## SMC1A (Structural maintenance of chromosomes 1A) in Chlorocebus sabaeus

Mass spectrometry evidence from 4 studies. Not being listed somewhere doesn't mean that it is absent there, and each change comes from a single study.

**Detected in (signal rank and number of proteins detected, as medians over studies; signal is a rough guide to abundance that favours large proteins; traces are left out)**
Vero E6 cells  no. 68 of 5100 (2 studies, 31 to 110)
Vero E6 cells (Chlorocebus sabaeus with Severe acute respiratory syndrome coronavirus 2)  no. 130 of 4400 (3 studies, 59 to 860)
COS-7 cells  no. 580 of 7900 (1 study)